Psmb10 – Proteasome subunit beta type-10 in Mus musculus [O35955] (entries 1 to 152 of 304)

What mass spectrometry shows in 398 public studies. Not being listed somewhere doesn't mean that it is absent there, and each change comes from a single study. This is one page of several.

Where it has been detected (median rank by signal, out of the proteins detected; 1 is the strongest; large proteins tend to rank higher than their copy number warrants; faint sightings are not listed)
• marginal zone B cells [#360 of 4900 (1 study)]
• splenic marginal zone B cells [#360 of 4900 (1 study)]
• spinal cord macrophages [#480 of 8400 (1 study)]
• cortical thymic epithelial cells [#280 of 2900 (1 study)]
• cecal submucosal edema [#250 of 2100 (1 study)]
• thymus [#540 of 7800 (3 studies, 420 to 1400)]
• kidney glomerulus [#580 of 8800 (1 study)]
• CD4+ T cells [#500 of 6100 (9 studies, middle half 410 to 620)]
• microglia [#520 of 6000 (9 studies, middle half 490 to 650)]
• small intestine [#560 of 6000 (2 studies, 440 to 680)]
• naive CD4+ T cells [#460 of 3500 (4 studies, 340 to 860)]
• spleen T cells [#470 of 3300 (1 study)]
• spleen B cells [#620 of 5900 (2 studies, 460 to 790)]
• jejunum [#620 of 5400 (3 studies, 270 to 1300)]
• AML cells [#640 of 5600 (1 study)]
• CD8+ T cells [#700 of 6500 (15 studies, middle half 490 to 1300)]
• naive CD8+ T cells [#630 of 4700 (2 studies, 340 to 920)]
• MutuDC cells [#740 of 6400 (1 study)]
• cultured microglia [#780 of 7000 (1 study)]
• activated B cells [#840 of 7800 (2 studies, 740 to 920)]
• γδT17 cells [#750 of 6100 (1 study)]
• spleen [#790 of 6100 (13 studies, middle half 620 to 1500)]
• ileum [#620 of 3600 (2 studies, 520 to 720)]
• activated splenocytes [#740 of 5000 (1 study)]
• splenic red pulp macrophages [#840 of 6400 (1 study)]
• subcutaneous white adipose tissue [#820 of 6100 (3 studies, 790 to 1300)]
• T cells [#780 of 5100 (4 studies, 350 to 1100)]
• cytotoxic T cells [#900 of 6600 (5 studies, 730 to 1000)]
• natural killer cells [#750 of 4600 (2 studies, 440 to 1100)]
• J774A.1 cells [#890 of 5900 (1 study)]
• bone marrow [#930 of 6200 (3 studies, 630 to 1500)]
• peritoneal macrophages [#1000 of 6800 (1 study)]
• forearm bone [#1000 of 6400 (1 study)]
• bone marrow monocytes [#830 of 4100 (1 study)]
• blood plasma [#390 of 900 (4 studies, 340 to 440)]
• intestine [#1100 of 6000 (4 studies, 330 to 2200)]
• adipose tissue [#1100 of 6500 (1 study)]
• hepatocellular carcinoma tumor [#460 of 1100 (1 study)]
• preosteoclasts [#1100 of 5600 (1 study)]
• splenic CD4+ T cells [#580 of 1700 (1 study)]
• gonadal adipose tissue [#1200 of 6400 (1 study)]
• large intestine [#1200 of 7300 (1 study)]
• colonic mucus [#570 of 1500 (1 study)]
• RAW264.7 cells [#1100 of 5100 (4 studies, 970 to 1800)]
• activated T cells [#710 of 2300 (1 study)]
• T-cell blasts [#960 of 4100 (1 study)]
• femur [#1200 of 6200 (1 study)]
• peritoneal exudate cells [#1000 of 4700 (1 study)]
• pelvis [#1200 of 6100 (1 study)]
• intestinal crypts [#940 of 3800 (2 studies, 620 to 1300)]
• small intestine epithelium [#1000 of 4200 (2 studies, 460 to 1500)]
• feces (microbial community with Mus musculus) [#420 of 750 (1 study)]
• ileum (Mus musculus with Schistosoma mansoni) [#510 of 1100 (1 study)]
• leukemia stem cells [#1200 of 6100 (2 studies, 540 to 1900)]
• fetal liver HSPCs [#970 of 3800 (1 study)]
• hematopoietic progenitor cells [#1300 of 6600 (1 study)]
• intestinal smooth muscle [#500 of 960 (1 study)]
• ascites [#620 of 1500 (2 studies, 440 to 800)]
• bone marrow inflammatory monocytes [#1300 of 6700 (1 study)]
• calvaria [#1100 of 4600 (1 study)]
• intestinal crypt (Paneth cell-enriched) [#530 of 1000 (1 study)]
• activated CD4+ T cells [#1200 of 4600 (2 studies, 1100 to 1200)]
• lineage-negative bone marrow cells [#1100 of 4000 (1 study)]
• subcutaneous adipose tissue [#1400 of 6200 (2 studies, 800 to 1900)]
• intestinal villus [#560 of 1000 (1 study)]
• immortalized bone marrow-derived macrophages [#1200 of 4400 (5 studies, 630 to 1600)]
• lung [#1300 of 5700 (19 studies, middle half 1000 to 1900)]
• distal colon [#1400 of 6000 (1 study)]
• proximal colon [#1400 of 5900 (1 study)]
• bone marrow-derived macrophages [#1200 of 4300 (12 studies, middle half 760 to 1600)]
• blood serum [#500 of 790 (2 studies, 290 to 710)]
• bronchoalveolar lavage fluid [#790 of 1900 (2 studies, 400 to 1200)]
• bone marrow pro/pre-B cells [#1200 of 4200 (1 study)]
• Ba/F3 cells [#1400 of 5700 (1 study)]
• B cells [#1500 of 6000 (3 studies, 670 to 2300)]
• pre-B cells [#1100 of 3000 (2 studies, 600 to 1500)]
• induced regulatory T cells [#1200 of 3800 (1 study)]
• bone marrow-derived dendritic cells (Mus musculus with Murine coronavirus) [#980 of 2600 (1 study)]
• gonadal white adipocytes [#1700 of 7600 (1 study)]
• kidney abscess (Mus musculus with Staphylococcus aureus) [#900 of 2100 (1 study)]
• BV-2 cells [#1500 of 6000 (5 studies, 1100 to 3200)]
• bone marrow neutrophils [#1300 of 4000 (3 studies, 1000 to 1400)]
• preCFU-E bone marrow progenitors [#1300 of 4400 (1 study)]
• blood myeloid cells [#1600 of 6000 (1 study)]
• peritoneal mast cells [#1400 of 4700 (1 study)]
• visceral adipose tissue [#1600 of 6300 (2 studies, 1200 to 2100)]
• bone marrow-derived dendritic cells [#1100 of 2900 (2 studies)]
• preMegE bone marrow progenitors [#1400 of 4200 (1 study)]
• immortalized macrophages [#1300 of 3400 (2 studies, 410 to 2100)]
• blood basophils [#1300 of 3700 (1 study)]
• hematopoietic stem cells [#1500 of 5100 (2 studies, 540 to 2500)]
• intestinal epithelial cells [#1800 of 7300 (1 study)]
• cortex [#1800 of 6700 (1 study)]
• type II pneumocytes [#890 of 1600 (1 study)]
• colon [#1300 of 3400 (11 studies, middle half 860 to 1500)]
• pericytes [#1600 of 5000 (1 study)]
• LSK hematopoietic stem and progenitor cells [#880 of 1500 (1 study)]
• alveolar macrophages [#1500 of 4000 (1 study)]
• Hoxb8-FL cells [#1200 of 2600 (1 study)]
• lung neutrophils [#1500 of 4000 (2 studies, 1400 to 1500)]
• IMG microglial cells [#2100 of 7700 (2 studies, 1500 to 2600)]
• N9 microglia [#1900 of 6300 (1 study)]
• synovial fluid [#1100 of 2000 (1 study)]
• RAW264.7 cells (Mus musculus with Streptococcus suis) [#1300 of 2800 (1 study)]
• glomeruli [#2400 of 9700 (1 study)]
• blood progenitor cells [#2200 of 8300 (1 study)]
• saliva [#1300 of 2700 (1 study)]
• Paneth cells [#1700 of 4600 (1 study)]
• dorsal root ganglion macrophages [#1100 of 1900 (1 study)]
• BMA3.1A7 cells [#1900 of 5500 (1 study)]
• liver endothelial cells [#1600 of 4100 (1 study)]
• colon crypt stem cells [#1000 of 1600 (1 study)]
• Paneth cells (Mus musculus with Salmonella enterica) [#1800 of 4600 (1 study)]
• glomerular endothelial cells [#1700 of 4000 (1 study)]
• back skin dermis [#1200 of 1900 (1 study)]
• sublingual gland [#1700 of 3900 (1 study)]
• glomerulus [#2200 of 6100 (5 studies, 1500 to 2800)]
• brain endothelial cells [#1900 of 4300 (5 studies, 1400 to 3200)]
• lung tumor [#2000 of 5000 (2 studies, 1000 to 3000)]
• liver [#2000 of 5200 (68 studies, middle half 1600 to 2500)]
• Hepa 1-6 cells [#1900 of 4500 (1 study)]
• cardiomyocytes [#2100 of 5500 (1 study)]
• aorta [#1900 of 4200 (2 studies, 1800 to 1900)]
• gastruloids [#2100 of 5500 (1 study)]
• Th17 cells [#2000 of 4600 (2 studies, 1200 to 2700)]
• pancreatic ductal adenocarcinoma xenograft (Homo sapiens with Mus musculus) [#1600 of 2800 (1 study)]
• kidney (Mus musculus with Mouse kidney parvovirus) [#1300 of 2100 (1 study)]
• cerebrospinal fluid [#1300 of 1800 (1 study)]
• cecum [#2000 of 4200 (1 study)]
• inhibitory forebrain neurons [#1900 of 3800 (1 study)]
• reticulocytes [#1500 of 2500 (1 study)]
• liver sinusoidal endothelial cells [#2500 of 6500 (1 study)]
• brown adipose tissue [#2400 of 6000 (5 studies, 1900 to 2900)]
• Th2 cells [#2700 of 7200 (2 studies, 1800 to 3500)]
• lymph node T cells [#2700 of 7000 (1 study)]
• hepatocytes [#2600 of 6600 (3 studies, 1500 to 4300)]
• epididymal white adipose tissue [#2600 of 6200 (3 studies, 1800 to 2700)]
• colon epithelial cells [#2800 of 6800 (3 studies, 1700 to 3500)]
• hippocampus [#2900 of 6800 (5 studies, 1100 to 4900)]
• macrophages [#2600 of 5500 (2 studies, 1900 to 3400)]
• liver-recruited macrophages [#2400 of 4600 (1 study)]
• intestinal organoids [#2600 of 5300 (2 studies, 2100 to 3100)]
• left ventricle [#2500 of 5000 (2 studies, 2400 to 2700)]
• muscle [#2100 of 3500 (1 study)]
• primary hepatocytes [#2600 of 4900 (2 studies, 2500 to 2700)]
• pancreatic islets [#2800 of 5900 (5 studies, 1500 to 3900)]
• peripheral nerve [#2000 of 2900 (1 study)]
• spermatogonia [#2800 of 5900 (2 studies, 1600 to 4100)]
• sciatic nerve [#3000 of 6700 (4 studies, 1600 to 3900)]
• Hoxb8 progenitor cells [#2600 of 4800 (1 study)]
• right atrium [#2800 of 5500 (2 studies, 2000 to 3500)]
• skin fibroblasts [#2800 of 5400 (1 study)]